C9orf43 – Uncharacterized protein C9orf43 in Homo sapiens [Q8TAL5]

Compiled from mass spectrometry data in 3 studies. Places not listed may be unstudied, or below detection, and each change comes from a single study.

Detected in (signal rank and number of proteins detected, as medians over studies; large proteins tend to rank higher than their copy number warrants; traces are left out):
  JSQ-3 cells: #390 of 3300 (1 study)
  SCC61 cells: #1300 of 3300 (1 study)
  SQ20B cells: #1600 of 3200 (1 study)

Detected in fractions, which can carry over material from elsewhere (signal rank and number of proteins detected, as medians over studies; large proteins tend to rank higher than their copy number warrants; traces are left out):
  SiHa cells, cytoplasm: #330 of 2200 (1 study)

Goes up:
  human NCI-H1944 lung adenocarcinoma cells | IFN-γ (48 h) vs no IFN-γ, both with PTP4A1 siRNA | 1.4× (n=3)